**TRPA1 Tryptophan synthase alpha chain, Arabidopsis thaliana**

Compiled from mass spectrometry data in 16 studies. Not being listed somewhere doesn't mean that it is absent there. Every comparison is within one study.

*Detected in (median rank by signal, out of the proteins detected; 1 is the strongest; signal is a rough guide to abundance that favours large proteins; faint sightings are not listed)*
• embryo | #930 of 1900 (1 study)
• whole plant | #2600 of 7700 (2 studies, 2600 to 2700)
• leaf | #2100 of 3700 (3 studies, 1800 to 3000)
• cultured cells | #2600 of 5100 (2 studies, 1200 to 4100)
• seedling | #3100 of 6100 (3 studies, 1000 to 3900)
• cell suspension culture | #2800 of 4800 (1 study)
• rosette | #3100 of 4600 (2 studies, 2400 to 3800)
• seed | #4400 of 7800 (1 study)

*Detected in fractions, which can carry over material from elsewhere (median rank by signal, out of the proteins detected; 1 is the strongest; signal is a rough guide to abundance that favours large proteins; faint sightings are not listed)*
• cell suspension culture, soluble fraction | #1800 of 6000 (1 study)

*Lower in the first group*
• phosphite vs phosphate-starved [Arabidopsis thaliana suspension cell cultures]: 1.5-fold (n=4)